## AFDN, Uncharacterized protein, Gallus gallus

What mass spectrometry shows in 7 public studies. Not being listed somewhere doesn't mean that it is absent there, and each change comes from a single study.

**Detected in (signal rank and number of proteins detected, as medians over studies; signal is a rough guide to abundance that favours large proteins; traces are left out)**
bursa of Fabricius (Gallus gallus with Reticuloendotheliosis virus)  rank 940 of 5600 (1 study)
midbrain  rank 1300 of 5800 (1 study)
brain  rank 1400 of 6300 (1 study)
liver  rank 1500 of 5300 (1 study)
embryonic fibroblasts  rank 1100 of 2300 (1 study)
chondrogenic micromass culture  rank 2500 of 5900 (1 study)

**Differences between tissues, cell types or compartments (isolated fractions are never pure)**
migrasomes (collagen) vs cell body [Gallus gallus embryo cells]: 1.6x lower (n=3)
migrasomes (trypsin) vs cell body [Gallus gallus embryo cells]: 1.6x lower (n=2)